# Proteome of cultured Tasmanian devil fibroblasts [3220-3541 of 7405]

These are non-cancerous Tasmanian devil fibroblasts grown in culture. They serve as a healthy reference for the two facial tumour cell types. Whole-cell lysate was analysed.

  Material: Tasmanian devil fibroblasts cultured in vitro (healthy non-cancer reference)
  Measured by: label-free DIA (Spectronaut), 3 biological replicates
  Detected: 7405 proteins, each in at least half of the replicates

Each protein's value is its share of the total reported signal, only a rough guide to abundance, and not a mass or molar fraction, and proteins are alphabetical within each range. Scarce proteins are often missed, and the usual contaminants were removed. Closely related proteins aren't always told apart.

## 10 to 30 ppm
Coiled-coil serine rich protein 2 (A0A7N4PB03); TSC22 domain family member 2 (A0A7N4PLM1); BAR domain-containing protein (A0A7N4PSK3); N-acetylglucosamine kinase (A0A7N4PUP3); Collagen type XXVIII alpha 1 chain (A0A7N4PZ74); Tankyrase 1-binding protein C-terminal domain-containing protein (A0A7N4V4N9); V-type proton ATPase subunit a (A0A7N4V7W4); Apoptosis antagonizing transcription factor (AATF).
Abhydrolase domain containing 6, acylglycerol lipase (ABHD6); Acyl-CoA thioesterase 7 (ACOT7); Serine/threonine-protein kinase receptor (ACVR1); Acylglycerol kinase, mitochondrial (AGK); Activated leukocyte cell adhesion molecule (ALCAM); Succinate-semialdehyde dehydrogenase (ALDH5A1); Uncharacterized protein (ALG1); Mannosyltransferase (ALG9).
Angiomotin like 2 (AMOTL2); Anthrax toxin receptor (ANTXR2); Adaptor related protein complex 1 subunit sigma 1 (AP1S1); Rho GTPase activating protein 35 (ARHGAP35); Rho GTPase activating protein 42 (ARHGAP42); DH domain-containing protein (ARHGEF17); Armadillo repeat-containing protein 1 (ARMC1); Activating signal cointegrator 1 complex subunit 2 (ASCC2).
ATPase family AAA domain containing 1 (ATAD1); ATPase family AAA domain containing 3A (ATAD3A); Ataxin 2 (ATXN2); ubiquitinyl hydrolase 1 (ATXN3); Beta-1,4-galactosyltransferase (B4GALT7); Bromodomain adjacent to zinc finger domain 1B (BAZ1B); B-cell receptor-associated protein (BCAP29); BCAR1 scaffold protein, Cas family member (BCAR1).
BCL2 like 13 (BCL2L13); 3-hydroxybutyrate dehydrogenase 2 (BDH2); BICD cargo adaptor 2 (BICD2); Baculoviral IAP repeat containing 6 (BIRC6); Metalloendopeptidase (BMP1); Synaptic plasticity regulator PANTS (C1H22orf39); Queuosine 5'-phosphate N-glycosylase/hydrolase (C9orf64); Calpain small subunit 2 (CAPNS2).
Caveolae associated protein 2 (CAVIN2); Chromobox 1 (CBX1); Coiled-coil and C2 domain containing 1B (CC2D1B); Cell division cycle protein 123 homolog (CDC123); Cell division cycle 34, ubiqiutin conjugating enzyme (CDC34); Cyclin dependent kinase 4 (CDK4); Cyclin-dependent kinase 7 (CDK7); CCAAT-binding factor domain-containing protein (CEBPZ).
Centrosomal protein 170B (CEP170B); Centrosomal protein 43 (CEP43); Cilia- and flagella-associated protein 36 (CFAP36); Charged multivesicular body protein 2B (CHMP2B); Charged multivesicular body protein 7 (CHMP7); CAP-Gly domain containing linker protein 2 (CLIP2); CLN5 intracellular trafficking protein (CLN5); AAA+ ATPase domain-containing protein (CLPB).
Metal transporter (CNNM4); Conserved oligomeric Golgi complex subunit 2 (COG2); Conserved oligomeric Golgi complex subunit 7 (COG7); Conserved oligomeric Golgi complex subunit 8 (COG8); Collagen type III alpha 1 chain (COL3A1); COMM domain containing 10 (COMMD10); COMM domain containing 7 (COMMD7); Cytochrome c oxidase subunit 1 (COX1).
Copine 2 (CPNE2); Cleavage and polyadenylation specificity factor subunit 4 (CPSF4); Crooked neck pre-mRNA splicing factor 1 (CRNKL1); Protein kinase domain-containing protein (CSNK1D); Small ribosomal subunit protein mS29 (DAP3); DDB1- and CUL4-associated factor 13 (DCAF13); Uncharacterized protein (DCAF4); DDB1 and CUL4 associated factor 8 (DCAF8).
Decorin (DCN); DENN domain containing 4C (DENND4C); Disco interacting protein 2 homolog B (DIP2B); DIS3-like exonuclease 2 (DIS3L2); Dynein axonemal assembly factor 10 (DNAAF10); Dynein light chain Tctex-type 1 (DYNLT1); Endothelin converting enzyme 1 (ECE1); Egl-9 family hypoxia inducible factor 1 (EGLN1).
EI24 autophagy associated transmembrane protein (EI24); Exocyst complex component 3 (EXOC3); Exosome component 1 (EXOSC1); Ribosomal RNA-processing protein 40 (EXOSC3); Coagulation factor X (F10); Protein FAM136A (FAM136A); Family with sequence similarity 8 member A1 (FAM8A1); Fibulin-1 (FBLN1).
F-box domain-containing protein (FBXL12); F-box and leucine rich repeat protein 20 (FBXL20); Ferrochelatase (FECH); FGF1 intracellular binding protein (FIBP); Filamin A interacting protein 1 like (FILIP1L); Focadhesin (FOCAD); FSHD region gene 1 (FRG1); FXYD domain-containing ion transport regulator (FXYD6).
Alpha glucosidase (GAA); Galactokinase 2 (GALK2); Growth hormone inducible transmembrane protein (GHITM); Glypican 6 (GPC6); Gephyrin (GPHN); G protein-coupled receptor 108 (GPR108); HBS1-like protein (HBS1L); HECT and RLD domain containing E3 ubiquitin protein ligase 4 (HERC4).
HEXIM P-TEFb complex subunit 1 (HEXIM1); Heterogeneous nuclear ribonucleoprotein U like 1 (HNRNPUL1); Intraflagellar transport protein 57 homolog (IFT57); Immunoglobulin superfamily member 8 (IGSF8); Inhibitor of nuclear factor kappa B kinase regulatory subunit gamma (IKBKG); Iron-sulfur cluster assembly 2 (ISCA2); Inositol 1,4,5-trisphosphate receptor (ITPR3); Intersectin 1 (ITSN1).
KN motif and ankyrin repeat domains 2 (KANK2); Potassium channel tetramerisation-type BTB domain-containing protein (KCTD10); Potassium channel tetramerization domain containing 21 (KCTD21); Kynurenine aminotransferase 1 (KYAT1); Ragulator complex protein LAMTOR4 (LAMTOR4); Leiomodin 1 (LMOD1); LAS1 like ribosome biogenesis factor (LOC100919897); Rab-GAP TBC domain-containing protein (LOC100920670).
Solute carrier family 25 member 10 (LOC100922058); Cytochrome b5 heme-binding domain-containing protein (LOC100922607); 5'-nucleotidase domain containing 2 (LOC100925560); non-specific serine/threonine protein kinase (LOC100926699); Poly [ADP-ribose] polymerase (LOC100932203); Hypoxanthine phosphoribosyltransferase (LOC100932781); N-acetyltransferase domain-containing protein (LOC100933401); Cytochrome c oxidase subunit (LOC111719270).
GB1/RHD3-type G domain-containing protein (LOC116423786); Lon protease homolog 2, peroxisomal (LONP2); Lysophosphatidylglycerol acyltransferase 1 (LPGAT1); LYR motif containing 1 (LYRM1); Protein MAK16 homolog (MAK16); alpha-1,2-Mannosidase (MAN1A1); Amine oxidase (MAOA); Mitogen-activated protein kinase kinase 2 (MAP2K2).
Stress-activated protein kinase JNK (MAPK10); Mitogen-activated protein kinase (MAPK7); Mediator of RNA polymerase II transcription subunit 10 (MED10); Mediator of RNA polymerase II transcription subunit 17 (MED17); Mediator of RNA polymerase II transcription subunit 30 (MED30); MAX dimerization protein MGA (MGA); MICOS complex subunit MIC10 (MICOS10); Mitochondrial pyruvate carrier (MPC1).
55 kDa erythrocyte membrane protein (MPP1); Myelin protein zero like 2 (MPZL2); Methylthioribose-1-phosphate isomerase (MRI1); Mitochondrial rRNA methyltransferase 3 (MRM3); Maestro heat like repeat family member 1 (MROH1); Mitochondrial ribosomal protein L14 (MRPL14); Large ribosomal subunit protein mL49 (MRPL49); Mitochondrial ribosomal protein S18A (MRPS18A).
Mitochondrial ribosomal protein S2 (MRPS2); Small ribosomal subunit protein mS31 (MRPS31); S5 DRBM domain-containing protein (MRPS5); Phosphatidylinositol-3,5-bisphosphate 3-phosphatase (MTMR2); Serine/threonine-protein kinase mTOR (MTOR); Maturin (MTURN); Myosin heavy chain 3 (MYH3); N-alpha-acetyltransferase 35, NatC auxiliary subunit (NAA35).
Nicotinate phosphoribosyltransferase (NAPRT); Neuron navigator 1 (NAV1); EF-hand domain-containing protein (NCS1); NADH dehydrogenase [ubiquinone] 1 alpha subcomplex subunit 6 (NDUFA6); NADH dehydrogenase [ubiquinone] 1 alpha subcomplex assembly factor 4 (NDUFAF4); NIMA related kinase 1 (NEK1); Nuclear factor of activated T cells 1 (NFATC1); Nuclear transcription factor Y subunit beta (NFYB).
Nidogen 1 (NID1); Nipped-B protein (NIPBL); NFKB repressing factor (NKRF); Nicotinamide-nucleotide adenylyltransferase (NMNAT1); NmrA-like domain-containing protein (NMRAL1); Nucleolar protein 10 (NOL10); Nitric oxide synthase-interacting protein (NOSIP); ORM1-like protein (ORMDL1).
N(6)-L-threonylcarbamoyladenine synthase (OSGEP); OXA1L mitochondrial inner membrane protein (OXA1L); Pantothenate kinase 1 (PANK1); poly(ADP-ribose) glycohydrolase (PARG); Peptidase S54 rhomboid domain-containing protein (PARL); Poly(A)-specific ribonuclease PARN (PARN); Poly(ADP-ribose) polymerase family member 12 (PARP12); Polybromo 1 (PBRM1).
4a-hydroxytetrahydrobiopterin dehydratase (PCBD2); Poly(rC) binding protein 4 (PCBP4); choline-phosphate cytidylyltransferase (PCYT1A); Pyruvate dehydrogenase phosphatase regulatory subunit (PDPR); Peroxisomal trans-2-enoyl-CoA reductase (PECR); CDP-diacylglycerol--glycerol-3-phosphate 3-phosphatidyltransferase (PGS1); PHD finger protein 6 (PHF6); Pleckstrin homology like domain family B member 1 (PHLDB1).
Phosphatidylinositol-5-phosphate 4-kinase type 2 beta (PIP4K2B); protein kinase C (PKN2); Phospholipase (PLD1); Pleckstrin homology and FYVE domain containing 2 (PLEKHF2); Plexin A1 (PLXNA1); GDP-fucose protein O-fucosyltransferase 1 (POFUT1); DNA-directed RNA polymerase subunit (POLR1A); DNA-directed RNA polymerase subunit beta (POLR1B).
DNA-directed RNA polymerases I, II, and III subunit RPABC3 (POLR2H); Porcupine O-acyltransferase (PORCN); Phosphopantothenoylcysteine synthetase (PPCS); Protein phosphatase 4 regulatory subunit 2 (PPP4R2); Serine/threonine-protein phosphatase 4 regulatory subunit 3-like central domain-containing protein (PPP4R3A); Protein kinase cAMP-dependent type II regulatory subunit beta (PRKAR2B); Protein kinase C iota type (PRKCI); Protein arginine methyltransferase 9 (PRMT9).
U4/U6 small nuclear ribonucleoprotein Prp31 (PRPF31); Pre-mRNA-splicing factor 38B (PRPF38B); Pre-mRNA processing factor 40 homolog B (PRPF40B); Serine/threonine-protein kinase PRP4 homolog (PRPF4B); Prostaglandin reductase 3 (PTGR3); aminoacyl-tRNA hydrolase (PTRHD1); Pseudouridine synthase 3 (PUS3); Pseudouridine synthase 7 (PUS7).
PX domain containing serine/threonine kinase like (PXK); Pyrroline-5-carboxylate reductase (PYCR2); glutaminyl-peptide cyclotransferase (QPCTL); Glutamine rich 1 (QRICH1); Queuine tRNA-ribosyltransferase accessory subunit 2 (QTRT2); small monomeric GTPase (RAB27B); Ras-related protein Rab-4 (RAB4B); RAB6B, member RAS oncogene family (RAB6B).
RAB GTPase activating protein 1 (RABGAP1); RAS p21 protein activator 2 (RASA2); RAS p21 protein activator 3 (RASA3); RAS protein activator like 2 (RASAL2); Pre-mRNA-splicing factor RBM22 (RBM22); RNA binding motif protein 27 (RBM27); RNA binding motif single stranded interacting protein 2 (RBMS2); Regulator of MON1-CCZ1 (RMC1).
Ribonuclease H2 subunit B (RNASEH2B); RNA polymerase II associated protein 1 (RPAP1); Regulation of nuclear pre-mRNA domain-containing protein (RPRD1A); Ribosomal L24 domain containing 1 (RSL24D1); Store-operated calcium entry-associated regulatory factor (SARAF); SR-related CTD associated factor 4 (SCAF4); Secretory carrier-associated membrane protein (SCAMP4); Selenoprotein S (SELENOS).
Splicing factor 3a subunit 2 (SF3A2); Vesicle transport protein (SFT2D2); Sarcoglycan delta (SGCD); SH3 domain containing GRB2 like, endophilin B2 (SH3GLB2); SH3 and PX domains 2A (SH3PXD2A); SH3 and PX domains 2B (SH3PXD2B); SIL1 nucleotide exchange factor (SIL1); Solute carrier family 12 member 9 (SLC12A9).
Solute carrier family 25 member 25 (SLC25A25); Solute carrier family 35 member B2 (SLC35B2); Solute carrier family 38 member 7 (SLC38A7); Anion exchange protein (SLC4A8); SWI/SNF related, matrix associated, actin dependent regulator of chromatin, subfamily d, member 3 (SMARCD3); Acid sphingomyelinase-like phosphodiesterase (SMPDL3A); Histone-lysine N-trimethyltransferase SMYD5 (SMYD5); Sorting nexin 7 (SNX7).
SPRY domain-containing protein 7 (SPRYD7); Snf2 related CREBBP activator protein (SRCAP); Serine and arginine repetitive matrix 1 (SRRM1); Single stranded DNA binding protein 2 (SSBP2); MPN domain-containing protein (STAMBP); Serine/threonine-protein kinase 11-interacting protein (STK11IP); STIP1 homology and U-box containing protein 1 (STUB1); Syntaxin-18 (STX18).
SURP and G-patch domain containing 1 (SUGP1); Sulfatase-modifying factor enzyme domain-containing protein (SUMF2); SURF1-like protein (SURF1); Spectrin repeat containing nuclear envelope protein 2 (SYNE2); phosphoinositide 5-phosphatase (SYNJ2); TAP binding protein (TAPBP); threonine--tRNA ligase (TARS2); Tubulin folding cofactor C (TBCC).
Tubulin-specific chaperone E (TBCE); Tudor domain-containing protein 3 (TDRD3); Trans-golgi network protein 2 (TGOLN2); Mitochondrial import inner membrane translocase subunit TIM22 (TIMM22); Mitochondrial import inner membrane translocase subunit (TIMM8B); Translocase of inner mitochondrial membrane domain containing 1 (TIMMDC1); TLE family member 1, transcriptional corepressor (TLE1); Transmembrane BAX inhibitor motif containing 1 (TMBIM1).
Calcium load-activated calcium channel (TMCO1); Transmembrane protein 161A (TMEM161A); Transmembrane protein 205 (TMEM205); Transmembrane protein 223 (TMEM223); Transmembrane protein 65 (TMEM65); Transportin 3 (TNPO3); Target of myb1 like 2 membrane trafficking protein (TOM1L2); Translocating chain-associated membrane protein (TRAM1).
Trafficking protein particle complex subunit 5 (TRAPPC5); Trafficking protein particle complex subunit 8 (TRAPPC8); Uncharacterized protein (TRIO); Tetraspanin (TSPAN9); Taxilin alpha (TXLNA); Uveal autoantigen with coiled-coil domains and ankyrin repeats (UACA); UBC core domain-containing protein (UBE2C); UBC core domain-containing protein (UBE2F).
Ubiquitin conjugating enzyme E2 H (UBE2H); Ubiquilin 4 (UBQLN4); E3 ubiquitin-protein ligase (UBR1); UBX domain-containing protein (UBXN4); Vesicle transport protein USE1 (USE1); Ubiquitin carboxyl-terminal hydrolase (USP13); ubiquitinyl hydrolase 1 (USP24); Ubiquitin carboxyl-terminal hydrolase (USP46).
UTP18 small subunit processome component (UTP18); Very low density lipoprotein receptor (VLDLR); Vacuole membrane protein 1 (VMP1); VPS33A core subunit of CORVET and HOPS complexes (VPS33A); VPS37A subunit of ESCRT-I (VPS37A); Vacuolar protein sorting-associated protein 41 homolog (VPS41); VPS50 subunit of EARP/GARPII complex (VPS50); Vacuolar protein sorting-associated protein 53 homolog (VPS53).
Vacuolar protein sorting-associated protein 72 homolog (VPS72); WAPL cohesin release factor (WAPL); WD repeat domain 54 (WDR54); WAS/WASL interacting protein family member 1 (WIPF1); Protein yippee-like (YPEL5); Zinc finger CCCH-type containing 7B (ZC3H7B); Zinc finger AN1-type containing 1 (ZFAND1); C2H2-type domain-containing protein (ZNF281).
Zinc finger protein 574 (ZNF574); Zinc finger NFX1-type containing 1 (ZNFX1).